# ZNF875 – Zinc finger protein 875 in Homo sapiens

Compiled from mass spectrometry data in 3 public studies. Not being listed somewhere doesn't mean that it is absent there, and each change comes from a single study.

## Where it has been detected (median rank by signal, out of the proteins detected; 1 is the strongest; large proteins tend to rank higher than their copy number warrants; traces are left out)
• 1321N1 cells | #7500 of 11000 (1 study)

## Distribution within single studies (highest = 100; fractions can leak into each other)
• COG-LL-317 cells 100, COG-LL-332h cells 89, MOLT-13 cells 87, RPMI-8402 cells 76, down to MN-60 cells 19

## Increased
• differentiation for 10 days vs undifferentiated, wild type [human SH-SY5Y neuroblastoma cells]: quantified only in WT differentiated 10 (n=3)